## CORO1B (Coronin), Chlorocebus sabaeus [A0A0D9R8C6]

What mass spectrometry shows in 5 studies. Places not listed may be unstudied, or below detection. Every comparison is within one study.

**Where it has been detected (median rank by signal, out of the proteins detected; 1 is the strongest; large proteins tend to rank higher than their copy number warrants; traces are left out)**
- COS-7 cells: rank 650 of 7900 (1 study)
- Vero E6 cells (Chlorocebus sabaeus with Severe acute respiratory syndrome coronavirus 2): rank 530 of 4300 (4 studies, 340 to 2200)
- Vero E6 cells: rank 1200 of 5100 (2 studies, 310 to 2000)